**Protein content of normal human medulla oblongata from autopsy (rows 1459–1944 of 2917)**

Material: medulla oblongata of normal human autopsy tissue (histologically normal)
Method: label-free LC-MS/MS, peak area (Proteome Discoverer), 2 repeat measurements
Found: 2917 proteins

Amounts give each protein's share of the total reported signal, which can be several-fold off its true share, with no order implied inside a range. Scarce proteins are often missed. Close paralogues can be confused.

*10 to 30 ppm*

| Gene name | Protein name |
| --- | --- |
| AAK1 | AP2-associated protein kinase 1 |
| ABHD14B | Putative protein-lysine deacylase ABHD14B |
| ABRACL | Costars family protein ABRACL |
| ACAD9 | Complex I assembly factor ACAD9, mitochondrial |
| ACADS | Short-chain specific acyl-CoA dehydrogenase, mitochondrial |
| ACTR10 | Actin-related protein 10 |
| ACY3 | N-acyl-aromatic-L-amino acid amidohydrolase (carboxylate-forming) |
| ADIRF | Adipogenesis regulatory factor |
| AGPAT3 | 1-acyl-sn-glycerol-3-phosphate acyltransferase gamma |
| AGRN | Agrin |
| AIMP1 | Aminoacyl tRNA synthase complex-interacting multifunctional protein 1 |
| AIP | AH receptor-interacting protein |
| AK2 | Adenylate kinase 2, mitochondrial |
| ALDH3A1 | Aldehyde dehydrogenase, dimeric NADP-preferring |
| ALDH3A2 | Aldehyde dehydrogenase family 3 member A2 |
| ALDH3B1 | Aldehyde dehydrogenase family 3 member B1 |
| AMBP | Protein AMBP |
| AMPD2 | AMP deaminase 2 |
| AMPD3 | AMP deaminase 3 |
| ANP32E | Acidic leucine-rich nuclear phosphoprotein 32 family member E |
| ANXA7 | Annexin A7 |
| AP1G1 | AP-1 complex subunit gamma-1 |
| APBA2 | Amyloid-beta A4 precursor protein-binding family A member 2 |
| APEX1 | DNA repair nuclease/redox regulator APEX1 |
| APIP | Methylthioribulose-1-phosphate dehydratase |
| APLP1 | Amyloid beta precursor like protein 1 |
| APOA2 | Apolipoprotein A-II |
| APOE | Apolipoprotein E |
| APPL1 | DCC-interacting protein 13-alpha |
| APRT | Adenine phosphoribosyltransferase |
| ARF6 | ADP-ribosylation factor 6 |
| ARHGEF6 | Rho guanine nucleotide exchange factor 6 |
| ARL2 | ADP-ribosylation factor-like protein 2 |
| ARMH3 | Armadillo-like helical domain-containing protein 3 |
| ARPC1B | Actin-related protein 2/3 complex subunit 1B |
| ASMTL | Probable bifunctional dTTP/UTP pyrophosphatase/methyltransferase protein |
| ATG4B | Cysteine protease ATG4B |
| ATP4A | Potassium-transporting ATPase alpha chain 1 |
| ATXN10 | Ataxin-10 |
| B3GLCT | Beta-1,3-glucosyltransferase |
| BABAM2 | BRISC and BRCA1-A complex member 2 |
| BBS1 | BBSome complex member BBS1 |
| BCL2L13 | Bcl-2-like protein 13 |
| BCLAF1 | Bcl-2-associated transcription factor 1 |
| BCR | Breakpoint cluster region protein |
| BOLA2 | BolA-like protein 2 |
| BPNT1 | 3'(2'),5'-bisphosphate nucleotidase 1 |
| C11orf68 | UPF0696 protein C11orf68 |
| C8orf82 | UPF0598 protein C8orf82 |
| CALCRL | Calcitonin gene-related peptide type 1 receptor |
| CAMK1 | Calcium/calmodulin-dependent protein kinase type 1 |
| CAND2 | Cullin-associated NEDD8-dissociated protein 2 |
| CAPN5 | Calpain-5 |
| CASKIN1 | Caskin-1 |
| CASTOR2 | Cytosolic arginine sensor for mTORC1 subunit 2 |
| CBR4 | 3-oxoacyl-[acyl-carrier-protein] reductase |
| CCAR2 | Cell cycle and apoptosis regulator protein 2 |
| CCDC6 | Coiled-coil domain-containing protein 6 |
| CCNY | Cyclin-Y |
| CD38 | ADP-ribosyl cyclase/cyclic ADP-ribose hydrolase 1 |
| CD99L2 | CD99 antigen-like protein 2 |
| CDH2 | Cadherin-2 |
| CDK5 | Cyclin-dependent kinase 5 |
| CETN2 | Centrin-2 |
| CHCHD2 | Coiled-coil-helix-coiled-coil-helix domain-containing protein 2 |
| CHGB | Secretogranin-1 |
| CHMP6 | Charged multivesicular body protein 6 |
| CIRBP | Cold-inducible RNA-binding protein |
| CKAP4 | Cytoskeleton-associated protein 4 |
| CLIP2 | CAP-Gly domain-containing linker protein 2 |
| CNTNAP2 | Contactin-associated protein-like 2 |
| COA6 | Cytochrome c oxidase assembly factor 6 homolog |
| COASY | Bifunctional coenzyme A synthase |
| COMMD3 | COMM domain-containing protein 3 |
| COPB2 | Coatomer subunit beta' |
| COPG1 | Coatomer subunit gamma-1 |
| COPG2 | Coatomer subunit gamma-2 |
| COPS5 | COP9 signalosome complex subunit 5 |
| COPS8 | COP9 signalosome complex subunit 8 |
| CORO2B | Coronin-2B |
| COX7A2L | Cytochrome c oxidase subunit 7A2-like, mitochondrial |
| CPE | Carboxypeptidase E |
| CPNE1 | Copine-1 |
| CPPED1 | Serine/threonine-protein phosphatase CPPED1 |
| CPT1A | Carnitine O-palmitoyltransferase 1, liver isoform |
| CPT2 | Carnitine O-palmitoyltransferase 2, mitochondrial |
| CSE1L | Exportin-2 |
| CSNK2B | Casein kinase II subunit beta |
| CTNNA1 | Catenin alpha-1 |
| CTNND2 | Catenin delta-2 |
| CTPS2 | CTP synthase 2 |
| CTSA | Lysosomal protective protein |
| CTSZ | Cathepsin Z |
| CYB5R2 | NADH-cytochrome b5 reductase 2 |
| CYRIA | CYFIP-related Rac1 interactor A |
| D2HGDH | D-2-hydroxyglutarate dehydrogenase, mitochondrial |
| DAAM2 | Disheveled-associated activator of morphogenesis 2 |
| DBNL | Drebrin-like protein |
| DCTN4 | Dynactin subunit 4 |
| DCUN1D1 | DCN1-like protein 1 |
| DDX39A | ATP-dependent RNA helicase DDX39A |
| DFFA | DNA fragmentation factor subunit alpha |
| DHRS11 | Dehydrogenase/reductase SDR family member 11 |
| DIP2B | Disco-interacting protein 2 homolog B |
| DLG1 | Disks large homolog 1 |
| DLG2 | Disks large homolog 2 |
| DNAJA2 | DnaJ homolog subfamily A member 2 |
| DNAJB1 | DnaJ homolog subfamily B member 1 |
| DNAJB11 | DnaJ homolog subfamily B member 11 |
| DNAJB4 | DnaJ homolog subfamily B member 4 |
| DNAJC5 | DnaJ homolog subfamily C member 5 |
| DPYSL4 | Dihydropyrimidinase-related protein 4 |
| DSP | Desmoplakin |
| DST | Dystonin |
| DYNC1I1 | Cytoplasmic dynein 1 intermediate chain 1 |
| DYNC1LI1 | Cytoplasmic dynein 1 light intermediate chain 1 |
| DYNLT1 | Dynein light chain Tctex-type 1 |
| EHD3 | EH domain-containing protein 3 |
| EIF3A | Eukaryotic translation initiation factor 3 subunit A |
| EIF3B | Eukaryotic translation initiation factor 3 subunit B |
| EIF3C | Eukaryotic translation initiation factor 3 subunit C |
| EIF3G | Eukaryotic translation initiation factor 3 subunit G |
| EIF3J | Eukaryotic translation initiation factor 3 subunit J |
| EIF3K | Eukaryotic translation initiation factor 3 subunit K |
| EIF3L | Eukaryotic translation initiation factor 3 subunit L |
| EIF4G2 | Eukaryotic translation initiation factor 4 gamma 2 |
| EMILIN2 | EMILIN-2 |
| EML2 | Echinoderm microtubule-associated protein-like 2 |
| ENAH | Protein enabled homolog |
| ENDOD1 | Endonuclease domain-containing 1 protein |
| EPDR1 | Mammalian ependymin-related protein 1 |
| EPN1 | Epsin-1 |
| EPS15L1 | Epidermal growth factor receptor substrate 15-like 1 |
| ERAP1 | Endoplasmic reticulum aminopeptidase 1 |
| ERO1A | ERO1-like protein alpha |
| ESRP1 | Epithelial splicing regulatory protein 1 |
| ESRP2 | Epithelial splicing regulatory protein 2 |
| ETF1 | Eukaryotic peptide chain release factor subunit 1 |
| ETHE1 | Persulfide dioxygenase ETHE1, mitochondrial |
| F2 | Prothrombin |
| FAAH | Fatty-acid amide hydrolase 1 |
| FABP6 | Gastrotropin |
| FAM107B | Protein FAM107B |
| FARP1 | FERM, ARHGEF and pleckstrin domain-containing protein 1 |
| FAU | Ubiquitin-like FUBI-ribosomal protein eS30 fusion protein |
| FBP1 | Fructose-1,6-bisphosphatase 1 |
| FERMT2 | Fermitin family homolog 2 |
| FGF12 | Fibroblast growth factor 12 |
| FGFR3 | Fibroblast growth factor receptor 3 |
| FHIT | Bis(5'-adenosyl)-triphosphatase |
| FKBP2 | Peptidyl-prolyl cis-trans isomerase FKBP2 |
| FLOT1 | Flotillin-1 |
| FLOT2 | Flotillin-2 |
| FMNL2 | Formin-like protein 2 |
| FMNL3 | Formin-like protein 3 |
| FNTB | Protein farnesyltransferase subunit beta |
| FUBP1 | Far upstream element-binding protein 1 |
| FUNDC2 | FUN14 domain-containing protein 2 |
| FXYD7 | FXYD domain-containing ion transport regulator 7 |
| GAA | Lysosomal alpha-glucosidase |
| GART | Trifunctional purine biosynthetic protein adenosine-3 |
| GBE1 | 1,4-alpha-glucan-branching enzyme |
| GBP1 | Guanylate-binding protein 1 |
| GBP2 | Guanylate-binding protein 2 |
| GCA | Grancalcin |
| GDA | Guanine deaminase |
| GFER | FAD-linked sulfhydryl oxidase ALR |
| GFM1 | Elongation factor G, mitochondrial |
| GIT2 | ARF GTPase-activating protein GIT2 |
| GLB1 | Beta-galactosidase |
| GLIPR2 | Golgi-associated plant pathogenesis-related protein 1 |
| GPT | Alanine aminotransferase 1 |
| GRIA2 | Glutamate receptor 2 |
| GRK2 | Beta-adrenergic receptor kinase 1 |
| GRK3 | G protein-coupled receptor kinase 3 |
| GSDME | Gasdermin-E |
| GSK3A | Glycogen synthase kinase-3 alpha |
| GSK3B | Glycogen synthase kinase-3 beta |
| GSTT1 | Glutathione S-transferase theta-1 |
| GSTT2B | Glutathione S-transferase theta-2B |
| GUCY1B1 | Guanylate cyclase soluble subunit beta-1 |
| HAAO | 3-hydroxyanthranilate 3,4-dioxygenase |
| HAPLN1 | Hyaluronan and proteoglycan link protein 1 |
| HAPLN4 | Hyaluronan and proteoglycan link protein 4 |
| HARS2 | Histidine--tRNA ligase, mitochondrial |
| HDHD3 | Haloacid dehalogenase-like hydrolase domain-containing protein 3 |
| HEXB | Beta-hexosaminidase subunit beta |
| HLA-C | HLA class I histocompatibility antigen, C alpha chain |
| HMGCS1 | Hydroxymethylglutaryl-CoA synthase, cytoplasmic |
| HNRNPLL | Heterogeneous nuclear ribonucleoprotein L-like |
| HOOK3 | Protein Hook homolog 3 |
| HOPX | Homeodomain-only protein |
| HUWE1 | E3 ubiquitin-protein ligase HUWE1 |
| IARS1 | Isoleucine--tRNA ligase, cytoplasmic |
| IGSF1 | Immunoglobulin superfamily member 1 |
| ILVBL | 2-hydroxyacyl-CoA lyase 2 |
| IMPACT | Protein IMPACT |
| IPO7 | Importin-7 |
| IRGQ | Immunity-related GTPase family Q protein |
| ITGA7 | Integrin alpha-7 |
| ITGAV | Integrin alpha-V |
| ITGB1 | Integrin beta-1 |
| ITGB4 | Integrin beta-4 |
| ITIH2 | Inter-alpha-trypsin inhibitor heavy chain H2 |
| ITPRIP | Inositol 1,4,5-trisphosphate receptor-interacting protein |
| JAKMIP3 | Janus kinase and microtubule-interacting protein 3 |
| JAM2 | Junctional adhesion molecule B |
| JPT1 | Jupiter microtubule associated homolog 1 |
| KIF21A | Kinesin-like protein KIF21A |
| KIF2A | Kinesin-like protein KIF2A |
| KLC2 | Kinesin light chain 2 |
| KLK6 | Kallikrein-6 |
| KYAT1 | Kynurenine--oxoglutarate transaminase 1 |
| LAMC1 | Laminin subunit gamma-1 |
| LANCL2 | LanC-like protein 2 |
| LDHAL6B | L-lactate dehydrogenase A-like 6B |
| LDHD | Probable D-lactate dehydrogenase, mitochondrial |
| LETM1 | Mitochondrial proton/calcium exchanger protein |
| LGALS3 | Galectin-3 |
| LGALSL | Galectin-related protein |
| LGI1 | Leucine-rich glioma-inactivated protein 1 |
| LIPA | Lysosomal acid lipase/cholesteryl ester hydrolase |
| LRPPRC | Leucine-rich PPR motif-containing protein, mitochondrial |
| LRRC47 | Leucine-rich repeat-containing protein 47 |
| LRRC4B | Leucine-rich repeat-containing protein 4B |
| LRRC57 | Leucine-rich repeat-containing protein 57 |
| LYRM4 | LYR motif-containing protein 4 |
| LZTFL1 | Leucine zipper transcription factor-like protein 1 |
| MACROD1 | ADP-ribose glycohydrolase MACROD1 |
| MACROH2A2 | Core histone macro-H2A.2 |
| MAN2C1 | Alpha-mannosidase 2C1 |
| MAP2K1 | Dual specificity mitogen-activated protein kinase kinase 1 |
| MAP2K2 | Dual specificity mitogen-activated protein kinase kinase 2 |
| MAP2K4 | Dual specificity mitogen-activated protein kinase kinase 4 |
| MAP4K4 | Mitogen-activated protein kinase kinase kinase kinase 4 |
| MAP7D2 | MAP7 domain-containing protein 2 |
| MAPK9 | Mitogen-activated protein kinase 9 |
| MCAM | Cell surface glycoprotein MUC18 |
| MGLL | Monoglyceride lipase |
| MGST2 | Microsomal glutathione S-transferase 2 |
| MIEN1 | Migration and invasion enhancer 1 |
| MINK1 | Misshapen-like kinase 1 |
| MMAB | Corrinoid adenosyltransferase MMAB |
| MPDU1 | Mannose-P-dolichol utilization defect 1 protein |
| MSMO1 | Methylsterol monooxygenase 1 |
| MTCH2 | Mitochondrial carrier homolog 2 |
| MTX2 | Metaxin-2 |
| MVD | Diphosphomevalonate decarboxylase |
| MX1 | Interferon-induced GTP-binding protein Mx1 |
| MX2 | Interferon-induced GTP-binding protein Mx2 |
| MYG1 | MYG1 exonuclease |
| MYLK | Myosin light chain kinase, smooth muscle |
| MYO15A | Unconventional myosin-XV |
| MYO5A | Unconventional myosin-Va |
| MYO5C | Unconventional myosin-Vc |
| NCAM2 | Neural cell adhesion molecule 2 |
| NCEH1 | Neutral cholesterol ester hydrolase 1 |
| NDE1 | Nuclear distribution protein nudE homolog 1 |
| NDEL1 | Nuclear distribution protein nudE-like 1 |
| NDRG1 | Protein NDRG1 |
| NDRG3 | Protein NDRG3 |
| NDUFA6 | NADH dehydrogenase [ubiquinone] 1 alpha subcomplex subunit 6 |
| NDUFA7 | NADH dehydrogenase [ubiquinone] 1 alpha subcomplex subunit 7 |
| NDUFAB1 | Acyl carrier protein, mitochondrial |
| NDUFB7 | NADH dehydrogenase [ubiquinone] 1 beta subcomplex subunit 7 |
| NDUFC2 | NADH dehydrogenase [ubiquinone] 1 subunit C2 |
| NDUFS2 | NADH dehydrogenase [ubiquinone] iron-sulfur protein 2, mitochondrial |
| NDUFS4 | NADH dehydrogenase [ubiquinone] iron-sulfur protein 4, mitochondrial |
| NDUFS5 | NADH dehydrogenase [ubiquinone] iron-sulfur protein 5 |
| NFS1 | Cysteine desulfurase |
| NFU1 | NFU1 iron-sulfur cluster scaffold homolog, mitochondrial |
| NLN | Neurolysin, mitochondrial |
| NLRP12 | NACHT, LRR and PYD domains-containing protein 12 |
| NMT1 | Glycylpeptide N-tetradecanoyltransferase 1 |
| NOVA1 | RNA-binding protein Nova-1 |
| NOVA2 | RNA-binding protein Nova-2 |
| NPEPL1 | Probable aminopeptidase NPEPL1 |
| NPTN | Neuroplastin |
| NUCB1 | Nucleobindin-1 |
| NUDC | Nuclear migration protein nudC |
| NUDCD2 | NudC domain-containing protein 2 |
| NUDT16 | U8 snoRNA-decapping enzyme |
| NUDT21 | Cleavage and polyadenylation specificity factor subunit 5 |
| NUMA1 | Nuclear mitotic apparatus protein 1 |
| OGA | Protein O-GlcNAcase |
| OGFRL1 | Opioid growth factor receptor-like protein 1 |
| PACSIN2 | Protein kinase C and casein kinase substrate in neurons protein 2 |
| PARVA | Alpha-parvin |
| PBLD | Phenazine biosynthesis-like domain-containing protein |
| PCCA | Propionyl-CoA carboxylase alpha chain, mitochondrial |
| PCP4L1 | Purkinje cell protein 4-like protein 1 |
| PCYT2 | Ethanolamine-phosphate cytidylyltransferase |
| PDE6D | Retinal rod rhodopsin-sensitive cGMP 3',5'-cyclic phosphodiesterase subunit delta |
| PDLIM5 | PDZ and LIM domain protein 5 |
| PEF1 | Peflin |
| PEPD | Xaa-Pro dipeptidase |
| PFAS | Phosphoribosylformylglycinamidine synthase |
| PFKFB2 | 6-phosphofructo-2-kinase/fructose-2,6-bisphosphatase 2 |
| PFKFB3 | 6-phosphofructo-2-kinase/fructose-2,6-bisphosphatase 3 |
| PFKFB4 | 6-phosphofructo-2-kinase/fructose-2,6-bisphosphatase 4 |
| PGRMC2 | Membrane-associated progesterone receptor component 2 |
| PIPOX | Peroxisomal sarcosine oxidase |
| PITRM1 | Presequence protease, mitochondrial |
| PKP4 | Plakophilin-4 |
| PLBD2 | Putative phospholipase B-like 2 |
| PLCB1 | 1-phosphatidylinositol 4,5-bisphosphate phosphodiesterase beta-1 |
| PLCL2 | Inactive phospholipase C-like protein 2 |
| PLD3 | 5'-3' exonuclease PLD3 |
| PLPBP | Pyridoxal phosphate homeostasis protein |
| PLSCR4 | Phospholipid scramblase 4 |
| PLXNA1 | Plexin-A1 |
| PLXNA4 | Plexin-A4 |
| PLXNB1 | Plexin-B1 |
| PMPCB | Mitochondrial-processing peptidase subunit beta |
| POFUT1 | GDP-fucose protein O-fucosyltransferase 1 |
| PPAT | Amidophosphoribosyltransferase |
| PPIF | Peptidyl-prolyl cis-trans isomerase F, mitochondrial |
| PPME1 | Protein phosphatase methylesterase 1 |
| PPP1R21 | Protein phosphatase 1 regulatory subunit 21 |
| PPP2R5D | Serine/threonine-protein phosphatase 2A 56 kDa regulatory subunit delta isoform |
| PPP4C | Serine/threonine-protein phosphatase 4 catalytic subunit |
| PREPL | Prolyl endopeptidase-like |
| PRKDC | DNA-dependent protein kinase catalytic subunit |
| PRKRA | Interferon-inducible double-stranded RNA-dependent protein kinase activator A |
| PRPF19 | Pre-mRNA-processing factor 19 |
| PSIP1 | PC4 and SFRS1-interacting protein |
| PSMA3 | Proteasome subunit alpha type-3 |
| PSMB10 | Proteasome subunit beta type-10 |
| PSMB4 | Proteasome subunit beta type-4 |
| PSMB8 | Proteasome subunit beta type-8 |
| PSMC2 | 26S proteasome regulatory subunit 7 |
| PSMC4 | 26S proteasome regulatory subunit 6B |
| PSMD1 | 26S proteasome non-ATPase regulatory subunit 1 |
| PSMD12 | 26S proteasome non-ATPase regulatory subunit 12 |
| PSMD5 | 26S proteasome non-ATPase regulatory subunit 5 |
| PSMD6 | 26S proteasome non-ATPase regulatory subunit 6 |
| PSMD8 | 26S proteasome non-ATPase regulatory subunit 8 |
| PSPC1 | Paraspeckle component 1 |
| PTBP2 | Polypyrimidine tract-binding protein 2 |
| PTGDS | Prostaglandin-H2 D-isomerase |
| PTK2 | Focal adhesion kinase 1 |
| PTPMT1 | Phosphatidylglycerophosphatase and protein-tyrosine phosphatase 1 |
| PTPRN2 | Receptor-type tyrosine-protein phosphatase N2 |
| QARS1 | Glutamine--tRNA ligase |
| QNG1 | Queuosine 5'-phosphate N-glycosylase/hydrolase |
| RAB23 | Ras-related protein Rab-23 |
| RAB25 | Ras-related protein Rab-25 |
| RAB3GAP1 | Rab3 GTPase-activating protein catalytic subunit |
| RAD23A | UV excision repair protein RAD23 homolog A |
| RALY | RNA-binding protein Raly |
| RALYL | RNA-binding Raly-like protein |
| RAP2A | Ras-related protein Rap-2a |
| RAP2B | Ras-related protein Rap-2b |
| RARS1 | Arginine--tRNA ligase, cytoplasmic |
| RBBP4 | Histone-binding protein RBBP4 |
| RBBP7 | Histone-binding protein RBBP7 |
| RBBP9 | Serine hydrolase RBBP9 |
| RBX1 | E3 ubiquitin-protein ligase RBX1 |
| RCN1 | Reticulocalbin-1 |
| RDH11 | Retinol dehydrogenase 11 |
| RENBP | N-acylglucosamine 2-epimerase |
| RGS6 | Regulator of G-protein signaling 6 |
| RGS7 | Regulator of G-protein signaling 7 |
| RHEB | GTP-binding protein Rheb |
| RHOT1 | Mitochondrial Rho GTPase 1 |
| RMDN3 | Regulator of microtubule dynamics protein 3 |
| RO60 | RNA-binding protein RO60 |
| ROCK2 | Rho-associated protein kinase 2 |
| RP2 | Protein XRP2 |
| RPL23A | Large ribosomal subunit protein uL23 |
| RPL24 | Large ribosomal subunit protein eL24 |
| RPL27A | Large ribosomal subunit protein uL15 |
| RPL34 | Large ribosomal subunit protein eL34 |
| RPL37A | Large ribosomal subunit protein eL43 |
| RPL38 | Large ribosomal subunit protein eL38 |
| RPL3L | Ribosomal protein uL3-like |
| RPL8 | Large ribosomal subunit protein uL2 |
| RPL9 | Large ribosomal subunit protein uL6 |
| RPN2 | Dolichyl-diphosphooligosaccharide--protein glycosyltransferase subunit 2 |
| RPS26 | Small ribosomal subunit protein eS26 |
| RPS27 | Small ribosomal subunit protein eS27 |
| RPS4X | Small ribosomal subunit protein eS4, X isoform |
| RPS6KA1 | Ribosomal protein S6 kinase alpha-1 |
| RPS6KA3 | Ribosomal protein S6 kinase alpha-3 |
| RRAS | Ras-related protein R-Ras |
| RRAS2 | Ras-related protein R-Ras2 |
| RSU1 | Ras suppressor protein 1 |
| RTCA | RNA 3'-terminal phosphate cyclase |
| S100A4 | Protein S100-A4 |
| SARS2 | Serine--tRNA ligase, mitochondrial |
| SCFD1 | Sec1 family domain-containing protein 1 |
| SCIN | Scinderin |
| SCP2 | Sterol carrier protein 2 |
| SCRN2 | Secernin-2 |
| SDHB | Succinate dehydrogenase [ubiquinone] iron-sulfur subunit, mitochondrial |
| SEC23A | Protein transport protein Sec23A |
| SEC24C | Protein transport protein Sec24C |
| SEC31A | Protein transport protein Sec31A |
| SEMA4D | Semaphorin-4D |
| SERPINB6 | Serpin B6 |
| SETD7 | Histone-lysine N-methyltransferase SETD7 |
| SF3A3 | Splicing factor 3A subunit 3 |
| SH3GLB1 | Endophilin-B1 |
| SH3GLB2 | Endophilin-B2 |
| SH3KBP1 | SH3 domain-containing kinase-binding protein 1 |
| SIAE | Sialate O-acetylesterase |
| SIRT3 | NAD-dependent protein deacetylase sirtuin-3, mitochondrial |
| SLC12A7 | Solute carrier family 12 member 7 |
| SLC14A1 | Urea transporter 1 |
| SLC25A1 | Tricarboxylate transport protein, mitochondrial |
| SLC25A13 | Electrogenic aspartate/glutamate antiporter SLC25A13, mitochondrial |
| SLC2A1 | Solute carrier family 2, facilitated glucose transporter member 1 |
| SLC2A3 | Solute carrier family 2, facilitated glucose transporter member 3 |
| SLC44A2 | Choline transporter-like protein 2 |
| SLC6A1 | Sodium- and chloride-dependent GABA transporter 1 |
| SLC6A5 | Sodium- and chloride-dependent glycine transporter 2 |
| SNRPD1 | Small nuclear ribonucleoprotein Sm D1 |
| SNRPD3 | Small nuclear ribonucleoprotein Sm D3 |
| SNTB2 | Beta-2-syntrophin |
| SNX6 | Sorting nexin-6 |
| SNX9 | Sorting nexin-9 |
| SPART | Spartin |
| SPATA20 | Spermatogenesis-associated protein 20 |
| SPTBN4 | Spectrin beta chain, non-erythrocytic 4 |
| SRC | Proto-oncogene tyrosine-protein kinase Src |
| SRR | Serine racemase |
| SRSF1 | Serine/arginine-rich splicing factor 1 |
| SRSF7 | Serine/arginine-rich splicing factor 7 |
| STAMBP | STAM-binding protein |
| STK39 | STE20/SPS1-related proline-alanine-rich protein kinase |
| STOML2 | Stomatin-like protein 2, mitochondrial |
| STUB1 | E3 ubiquitin-protein ligase CHIP |
| SYNM | Synemin |
| SYT2 | Synaptotagmin-2 |
| TAB1 | TGF-beta-activated kinase 1 and MAP3K7-binding protein 1 |
| TACO1 | Translational activator of cytochrome c oxidase 1 |
| TANGO2 | Transport and Golgi organization protein 2 homolog |
| TBCD | Tubulin-specific chaperone D |
| TBCE | Tubulin-specific chaperone E |
| TFAM | Transcription factor A, mitochondrial |
| THTPA | Thiamine-triphosphatase |
| TIGAR | Fructose-2,6-bisphosphatase TIGAR |
| TJP2 | Tight junction protein 2 |
| TMED7 | Transmembrane emp24 domain-containing protein 7 |
| TMEM109 | Voltage-gated monoatomic cation channel TMEM109 |
| TMEM167A | Protein kish-A |
| TMLHE | Trimethyllysine dioxygenase, mitochondrial |
| TMOD1 | Tropomodulin-1 |
| TMPO | Lamina-associated polypeptide 2, isoforms beta/gamma |
| TMX1 | Thioredoxin-related transmembrane protein 1 |
| TMX2 | Thioredoxin-related transmembrane protein 2 |
| TNIK | TRAF2 and NCK-interacting protein kinase |
| TNPO1 | Transportin-1 |
| TNPO2 | Transportin-2 |
| TOM1 | Target of Myb1 membrane trafficking protein |
| TOP2B | DNA topoisomerase 2-beta |
| TPP2 | Tripeptidyl-peptidase 2 |
| TRA2A | Transformer-2 protein homolog alpha |
| TRIM28 | Transcription intermediary factor 1-beta |
| TRIM3 | Tripartite motif-containing protein 3 |
| TRMT112 | Multifunctional methyltransferase subunit TRM112-like protein |
| TSPOAP1 | Peripheral-type benzodiazepine receptor-associated protein 1 |
| TTR | Transthyretin |
| TWF2 | Twinfilin-2 |
| UBA6 | Ubiquitin-like modifier-activating enzyme 6 |
| UBAC1 | Ubiquitin-associated domain-containing protein 1 |
| UBE2K | Ubiquitin-conjugating enzyme E2 K |
| UBL4A | Ubiquitin-like protein 4A |
| UGGT1 | UDP-glucose:glycoprotein glucosyltransferase 1 |
| UPF1 | Regulator of nonsense transcripts 1 |
| UQCR10 | Cytochrome b-c1 complex subunit 9 |
| UQCRB | Cytochrome b-c1 complex subunit 7 |
| USO1 | General vesicular transport factor p115 |
| USP7 | Ubiquitin carboxyl-terminal hydrolase 7 |
| UTRN | Utrophin |
| VARS1 | Valine--tRNA ligase |
| VGF | Neurosecretory protein VGF |
| VPS45 | Vacuolar protein sorting-associated protein 45 |
| VPS4B | Vacuolar protein sorting-associated protein 4B |
| WASHC5 | WASH complex subunit 5 |
| WASL | Actin nucleation-promoting factor WASL |
| WDR47 | WD repeat-containing protein 47 |
| XPO1 | Exportin-1 |
| XPO7 | Exportin-7 |
| XPOT | Exportin-T |
| YES1 | Tyrosine-protein kinase Yes |